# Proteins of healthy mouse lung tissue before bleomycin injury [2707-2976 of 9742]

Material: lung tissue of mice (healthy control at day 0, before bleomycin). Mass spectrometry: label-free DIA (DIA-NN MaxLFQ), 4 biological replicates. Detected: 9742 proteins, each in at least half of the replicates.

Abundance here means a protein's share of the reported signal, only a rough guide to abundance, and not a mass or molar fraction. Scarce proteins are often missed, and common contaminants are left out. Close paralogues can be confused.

Pard3 (Partitioning defective 3 homolog): 41 ppm; Usp24 (Ubiquitin carboxyl-terminal hydrolase 24): 41 ppm; Cbx5 (Chromobox protein homolog 5): 41 ppm; Mcts1 (Malignant T-cell-amplified sequence 1): 40 ppm; Snx19 (Sorting nexin-19): 40 ppm; Vps45 (Vacuolar protein sorting-associated protein 45): 40 ppm; Eif5b (Eukaryotic translation initiation factor 5B): 40 ppm; Vps13d (Vacuolar protein sorting 13D): 40 ppm; Sf1 (Splicing factor 1): 40 ppm; Fkbp10 (Peptidyl-prolyl cis-trans isomerase FKBP10): 40 ppm; Nostrin (Nostrin): 40 ppm; Rnf114 (E3 ubiquitin-protein ligase RNF114): 40 ppm; Arhgap29 (Rho GTPase-activating protein 29): 40 ppm; Thnsl2 (Threonine synthase-like 2): 40 ppm; Cdk5rap3 (CDK5 regulatory subunit-associated protein 3): 40 ppm; Galnt2 (Polypeptide N-acetylgalactosaminyltransferase 2): 40 ppm; Rwdd1 (RWD domain-containing protein 1): 40 ppm; Thbs3 (Thrombospondin-3): 40 ppm.
Wdr48 (WD repeat-containing protein 48): 40 ppm; Ergic1 (Endoplasmic reticulum-Golgi intermediate compartment protein 1): 40 ppm; Tek (Angiopoietin-1 receptor): 40 ppm; Lancl2 (LanC-like protein 2): 40 ppm; Gstz1 (Maleylacetoacetate isomerase): 40 ppm; Hbb-y (Hemoglobin subunit epsilon-Y2): 40 ppm; Prcp (Lysosomal Pro-X carboxypeptidase): 40 ppm; Ubr1 (E3 ubiquitin-protein ligase UBR1): 40 ppm; Prkd2 (Serine/threonine-protein kinase D2): 40 ppm; Aox1 (Aldehyde oxidase 1): 40 ppm; Tmtc3 (Protein O-mannosyl-transferase TMTC3): 40 ppm; Iigp1 (Interferon-inducible GTPase 1): 40 ppm; Ptpn12 (Tyrosine-protein phosphatase non-receptor type 12): 40 ppm; Map3k4 (Mitogen-activated protein kinase kinase kinase 4): 40 ppm; Araf (Serine/threonine-protein kinase A-Raf): 40 ppm; Clasp1 (CLIP-associating protein 1): 40 ppm; Rasgrp2 (RAS guanyl-releasing protein 2): 40 ppm; Dnaja4 (DnaJ homolog subfamily A member 4): 40 ppm.
Klkb1 (Plasma kallikrein): 40 ppm; Mark3 (MAP/microtubule affinity-regulating kinase 3): 40 ppm; Rbm6 (MKIAA4015 protein): 40 ppm; Clec10a (C-type lectin domain family 10 member A): 40 ppm; Synj1 (Synaptojanin-1): 40 ppm; Ppih (Peptidyl-prolyl cis-trans isomerase H): 40 ppm; Ppp1r12b (Protein phosphatase 1 regulatory subunit 12B): 40 ppm; Xrcc5 (X-ray repair cross-complementing protein 5): 40 ppm; Mpp7 (MAGUK p55 subfamily member 7): 40 ppm; Ktn1 (Kinectin): 40 ppm; U2af1 (Splicing factor U2AF 35 kDa subunit): 40 ppm; Rin3 (Ras and Rab interactor 3): 40 ppm; Bltp2 (Bridge-like lipid transfer protein family member 2): 40 ppm; Psph (Phosphoserine phosphatase): 40 ppm; Ric8a (Chaperone Ric-8A): 40 ppm; Ermp1 (Endoplasmic reticulum metallopeptidase 1): 40 ppm; Xrcc6 (X-ray repair cross-complementing protein 6): 39 ppm; Coasy (Bifunctional coenzyme A synthase): 39 ppm.
Gtf2f2 (General transcription factor IIF subunit 2): 39 ppm; Echdc3 (Enoyl-CoA hydratase domain-containing protein 3, mitochondrial): 39 ppm; Pyhin1 (Pyrin and HIN domain-containing protein 1): 39 ppm; Trnt1 (CCA tRNA nucleotidyltransferase 1, mitochondrial): 39 ppm; Apaf1 (Apoptotic protease-activating factor 1): 39 ppm; Vps16 (Vacuolar protein sorting-associated protein 16 homolog): 39 ppm; Afap1l1 (Actin filament-associated protein 1-like 1): 39 ppm; Casq2 (Calsequestrin-2): 39 ppm; Ube3a (Ubiquitin-protein ligase E3A): 39 ppm; Wdr82 (WD repeat-containing protein 82): 39 ppm; Actr1b (Beta-centractin): 39 ppm; Surf6 (Surfeit locus protein 6): 39 ppm; Trappc12 (Trafficking protein particle complex subunit 12): 39 ppm; Uprt (Uracil phosphoribosyltransferase homolog): 39 ppm; Igkv6-15 (Immunoglobulin kappa variable 6-15): 39 ppm; Rnmt (mRNA cap guanine-N(7) methyltransferase): 39 ppm; Oxr1 (Oxidation resistance protein 1): 39 ppm; Nup62 (Nuclear pore glycoprotein p62): 39 ppm.
Lars2 (Probable leucine--tRNA ligase, mitochondrial): 39 ppm; Sptlc2 (Serine palmitoyltransferase 2): 39 ppm; Pacrg (Parkin coregulated gene protein homolog): 39 ppm; Tmem63b (Mechanosensitive cation channel TMEM63B): 39 ppm; Plch1 (1-phosphatidylinositol 4,5-bisphosphate phosphodiesterase eta-1): 39 ppm, found in 3 of 4; Map7d1 (MAP7 domain-containing protein 1): 39 ppm; Man2c1 (Alpha-mannosidase 2C1): 39 ppm; Tex264 (Testis-expressed protein 264 homolog): 39 ppm; Arhgap17 (Rho GTPase-activating protein 17): 39 ppm; Svep1 (Sushi, von Willebrand factor type A, EGF and pentraxin domain-containing protein 1): 39 ppm; Hk2 (Hexokinase-2): 39 ppm; Prp4k (Serine/threonine-protein kinase PRP4 homolog): 39 ppm; Aarsd1 (Alanyl-tRNA editing protein Aarsd1): 39 ppm; Hectd3 (E3 ubiquitin-protein ligase HECTD3): 39 ppm; Eogt (EGF domain-specific O-linked N-acetylglucosamine transferase): 39 ppm; Ddx23 (RNA helicase): 39 ppm; Ptpn23 (Tyrosine-protein phosphatase non-receptor type 23): 39 ppm; Shroom3 (Protein Shroom3): 39 ppm.
Arhgef6 (Rho guanine nucleotide exchange factor 6): 39 ppm; Pcyt2 (Ethanolamine-phosphate cytidylyltransferase): 39 ppm; Myoz2 (Myozenin-2): 39 ppm; Luc7l3 (Luc7-like protein 3): 39 ppm; Cab39l (Calcium-binding protein 39-like): 39 ppm; Ecpas (Proteasome adapter and scaffold protein ECM29): 39 ppm; Usp47 (Ubiquitin carboxyl-terminal hydrolase 47): 39 ppm; Eloc (Elongin-C): 39 ppm; Stk3 (Serine/threonine-protein kinase 3): 39 ppm; Rp2 (Protein XRP2): 39 ppm; Cyp2d22 (Cytochrome P450): 38 ppm; Ppp6r1 (Serine/threonine-protein phosphatase 6 regulatory subunit 1): 38 ppm; Bcl2l1 (Bcl-2-like protein 1): 38 ppm; Hycc1 (Hyccin): 38 ppm; Lactb (Serine beta-lactamase-like protein LACTB, mitochondrial): 38 ppm; Exph5 (Exophilin-5): 38 ppm; Cpb2 (Carboxypeptidase B2): 38 ppm; Plekhf1 (Pleckstrin homology domain-containing family F member 1): 38 ppm.
Emp2 (Epithelial membrane protein 2): 38 ppm; Mia3 (Transport and Golgi organization protein 1 homolog): 38 ppm; Tmem214 (Transmembrane protein 214): 38 ppm; Ca8 (Carbonic anhydrase-related protein): 38 ppm; Fam114a2 (Protein FAM114A2): 38 ppm; Nexn (Nexilin): 38 ppm; Gbp6 (Guanylate-binding protein 6): 38 ppm; Aebp1 (Adipocyte enhancer-binding protein 1): 38 ppm; Hnmt (Histamine N-methyltransferase): 38 ppm; Myef2 (Myelin expression factor 2): 38 ppm; Nucb2 (Nucleobindin-2): 38 ppm; Naaa (N-acylethanolamine-hydrolyzing acid amidase): 38 ppm; Pawr (PRKC apoptosis WT1 regulator protein): 38 ppm; Arf6 (ADP-ribosylation factor 6): 38 ppm; Nme2 (Nucleoside diphosphate kinase B): 38 ppm; Fkbp11 (Peptidyl-prolyl cis-trans isomerase FKBP11): 38 ppm; Ilvbl (2-hydroxyacyl-CoA lyase 2): 38 ppm; Nipsnap3b (Protein NipSnap homolog 3B): 38 ppm.
Rab3d (Ras-related protein Rab-3D): 38 ppm; Cyba (Cytochrome b-245 light chain): 38 ppm; Rbm17 (Splicing factor 45): 38 ppm; Usp15 (Ubiquitin carboxyl-terminal hydrolase 15): 38 ppm; Vps52 (Vacuolar protein sorting-associated protein 52 homolog): 38 ppm; Mta1 (Metastasis-associated protein MTA1): 38 ppm; Vps25 (Vacuolar protein-sorting-associated protein 25): 38 ppm; Crocc2 (Ciliary rootlet coiled-coil protein 2): 38 ppm; Mgp (Matrix Gla protein): 38 ppm; Cbr4 (3-oxoacyl-[acyl-carrier-protein] reductase): 38 ppm; Larp1 (La-related protein 1): 38 ppm; Cldn3 (Claudin-3): 38 ppm; Fgf2 (Fibroblast growth factor 2): 38 ppm; Dock5 (Dedicator of cytokinesis protein 5): 38 ppm; Abcd1 (ATP-binding cassette sub-family D member 1): 38 ppm; Eipr1 (EARP and GARP complex-interacting protein 1): 38 ppm; Fdps (Farnesyl pyrophosphate synthase): 38 ppm; Tecpr1 (Tectonin beta-propeller repeat-containing protein 1): 38 ppm.
Ifi30 (Gamma-interferon-inducible lysosomal thiol reductase): 38 ppm; Sigmar1 (Sigma non-opioid intracellular receptor 1): 38 ppm; Elane (Neutrophil elastase): 38 ppm; Ppme1 (Protein phosphatase methylesterase 1): 38 ppm; Prcc (Prcc protein): 38 ppm; Ccdc93 (Coiled-coil domain-containing protein 93): 38 ppm; Ankrd44 (Serine/threonine-protein phosphatase 6 regulatory ankyrin repeat subunit B): 38 ppm; Acp6 (Lysophosphatidic acid phosphatase type 6): 38 ppm; Tsr2 (Pre-rRNA-processing protein TSR2 homolog): 38 ppm; Cmklr1 (Chemerin-like receptor 1): 38 ppm; Fen1 (Flap endonuclease 1): 38 ppm; Naa10 (N-alpha-acetyltransferase 10): 38 ppm; Tmx2 (Thioredoxin-related transmembrane protein 2): 38 ppm; Xrn2 (5'-3' exoribonuclease 2): 38 ppm; Cdc42ep4 (Cdc42 effector protein 4): 38 ppm; Slc27a3 (Long-chain fatty acid transport protein 3): 38 ppm; Ppp1r14c (Protein phosphatase 1 regulatory subunit 14C): 37 ppm; Ecm1 (Extracellular matrix protein 1): 37 ppm.
Slc43a3 (Equilibrative nucleobase transporter 1): 37 ppm; Ano1 (Anoctamin-1): 37 ppm; Cryab (Alpha-crystallin B chain): 37 ppm; Man2b1 (Lysosomal alpha-mannosidase): 37 ppm; Clpp (ATP-dependent Clp protease proteolytic subunit, mitochondrial): 37 ppm; Tmco1 (Calcium load-activated calcium channel): 37 ppm; Cnot1 (CCR4-NOT transcription complex subunit 1): 37 ppm; Wwc2 (Protein WWC2): 37 ppm; Me2 (NAD-dependent malic enzyme, mitochondrial): 37 ppm; Ptpn3 (Tyrosine-protein phosphatase non-receptor type 3): 37 ppm; Ptprm (Receptor-type tyrosine-protein phosphatase mu): 37 ppm; Fech (Ferrochelatase, mitochondrial): 37 ppm; Palmd (Palmdelphin): 37 ppm; Ankrd17 (Ankyrin repeat domain-containing protein 17): 37 ppm; Scly (Selenocysteine lyase): 37 ppm; Lhpp (Phospholysine phosphohistidine inorganic pyrophosphate phosphatase): 37 ppm; Clpx (ATP-dependent clpX-like chaperone, mitochondrial): 37 ppm; Lamtor1 (Ragulator complex protein LAMTOR1): 37 ppm.
Pitpnm2 (Membrane-associated phosphatidylinositol transfer protein 2): 37 ppm; Kctd10 (BTB/POZ domain-containing adapter for CUL3-mediated RhoA degradation protein 3): 37 ppm; Stk25 (Serine/threonine-protein kinase 25): 37 ppm; Srp9 (Signal recognition particle 9 kDa protein): 37 ppm; Uevld (Ubiquitin-conjugating enzyme E2 variant 3): 37 ppm; Ripor1 (Rho family-interacting cell polarization regulator 1): 37 ppm; Cert1 (Ceramide transfer protein): 37 ppm; Them6 (Protein THEM6): 37 ppm; Ash2l (Set1/Ash2 histone methyltransferase complex subunit ASH2): 37 ppm; Cd99 (CD99 antigen): 37 ppm; Sec24d (Sec24 related gene family, member D (S. cerevisiae)): 37 ppm; Tbl1xr1 (F-box-like/WD repeat-containing protein TBL1XR1): 37 ppm; Hip1r (Huntingtin-interacting protein 1-related protein): 37 ppm; Naprt (Nicotinate phosphoribosyltransferase): 37 ppm; Pld1 (Phospholipase D1): 37 ppm; Ift22 (Intraflagellar transport protein 22 homolog): 37 ppm; Mydgf (Myeloid-derived growth factor): 37 ppm; Iscu (Iron-sulfur cluster assembly enzyme ISCU): 37 ppm.
Myh4 (Myosin-4): 37 ppm, found in 3 of 4; Mepce (7SK snRNA methylphosphate capping enzyme): 37 ppm; Fra10ac1 (Protein FRA10AC1 homolog): 37 ppm; Ndufa3 (NADH dehydrogenase [ubiquinone] 1 alpha subcomplex subunit 3): 37 ppm; Nt5dc2 (5'-nucleotidase domain containing 2): 37 ppm; Anapc4 (Anaphase-promoting complex subunit 4): 37 ppm; Skic8 (Superkiller complex protein 8): 37 ppm; Vac14 (Protein VAC14 homolog): 37 ppm; Fam98c (Family with sequence similarity 98, member C): 37 ppm; Cpd (Carboxypeptidase D): 37 ppm; Vamp8 (Vesicle-associated membrane protein 8): 37 ppm; Coq10a (Coenzyme Q10A): 37 ppm; Ppp2r5e (Serine/threonine-protein phosphatase 2A 56 kDa regulatory subunit epsilon isoform): 37 ppm; Setd3 (Actin-histidine N-methyltransferase): 37 ppm; Akap13 (A-kinase anchor protein 13): 37 ppm; Rbbp5 (Retinoblastoma-binding protein 5): 36 ppm; Rpl10 (Large ribosomal subunit protein uL16): 36 ppm; Cnot2 (CCR4-NOT transcription complex subunit 2): 36 ppm.
Btf3 (Transcription factor BTF3): 36 ppm; Ripk1 (Receptor-interacting serine/threonine-protein kinase 1): 36 ppm; Ctss (Cathepsin S): 36 ppm; Dnah10 (Dynein, axonemal, heavy chain 10): 36 ppm; Sh3kbp1 (SH3 domain-containing kinase-binding protein 1): 36 ppm; Cdk5 (Cyclin-dependent kinase 5): 36 ppm; Commd4 (COMM domain-containing protein 4): 36 ppm; Adam9 (Disintegrin and metalloproteinase domain-containing protein 9): 36 ppm; Arhgap27 (Rho GTPase-activating protein 27): 36 ppm; Cbl (E3 ubiquitin-protein ligase CBL): 36 ppm; Tgtp2/Tgtp1 (T-cell-specific guanine nucleotide triphosphate-binding protein 2): 36 ppm; Cdk6 (Cyclin-dependent kinase 6): 36 ppm; Jam3 (Junctional adhesion molecule C): 36 ppm; Phldb2 (Pleckstrin homology-like domain family B member 2): 36 ppm; Sts (Steryl-sulfatase): 36 ppm; Npc1 (NPC intracellular cholesterol transporter 1): 36 ppm; Tmed2 (Transmembrane emp24 domain-containing protein 2): 36 ppm; Slc27a4 (Long-chain fatty acid transport protein 4): 36 ppm.
Papola (Poly(A) polymerase alpha): 36 ppm; Mnat1 (CDK-activating kinase assembly factor MAT1): 36 ppm; Hmgb3 (High mobility group protein B3): 36 ppm; Parp1 (Poly [ADP-ribose] polymerase 1): 36 ppm; Timm44 (Mitochondrial import inner membrane translocase subunit TIM44): 36 ppm; Zcchc8 (Zinc finger CCHC domain-containing protein 8): 36 ppm; Rab25 (Ras-related protein Rab-25): 36 ppm; Entpd5 (Ectonucleoside triphosphate diphosphohydrolase 5): 36 ppm; Lrrfip2 (Leucine-rich repeat flightless-interacting protein 2): 36 ppm; Otud7b (OTU domain-containing protein 7B): 36 ppm; Ubxn4 (UBX domain-containing protein 4): 36 ppm; Cope (Coatomer subunit epsilon): 36 ppm; Rab11fip1 (Rab11 family-interacting protein 1): 36 ppm; Mms19 (MMS19 nucleotide excision repair protein homolog): 36 ppm; Gla (Alpha-galactosidase A): 36 ppm; Aox2 (Aldehyde oxidase 2): 36 ppm; Prpf40a (Pre-mRNA-processing factor 40 homolog A): 36 ppm; Gulp1 (PTB domain-containing engulfment adapter protein 1): 36 ppm.
Snta1 (Alpha-1-syntrophin): 36 ppm; Serpina10 (Protein Z-dependent protease inhibitor): 36 ppm; Naglu (Naglu): 36 ppm; Hsdl2 (Hydroxysteroid dehydrogenase-like protein 2): 36 ppm; Nub1 (NEDD8 ultimate buster 1): 36 ppm; Baiap2l1 (BAR/IMD domain-containing adapter protein 2-like 1): 36 ppm; Gbp3 (Guanylate-binding protein 3): 36 ppm; Slc35b2 (Adenosine 3'-phospho 5'-phosphosulfate transporter 1): 36 ppm; Gpld1 (Phosphatidylinositol-glycan-specific phospholipase D): 36 ppm; Ptprf (Receptor-type tyrosine-protein phosphatase F): 36 ppm; Mindy1 (Ubiquitin carboxyl-terminal hydrolase MINDY-1): 36 ppm; Ltn1 (E3 ubiquitin-protein ligase listerin): 36 ppm; Supt4h1a/Supt4h1b (Transcription elongation factor SPT4-A): 36 ppm; Asrgl1 (Isoaspartyl peptidase/L-asparaginase): 36 ppm; Dhx29 (ATP-dependent RNA helicase DHX29): 36 ppm; Ensa (Alpha-endosulfine): 36 ppm; Tbk1 (Serine/threonine-protein kinase TBK1): 36 ppm; Ampd2 (AMP deaminase 2): 36 ppm.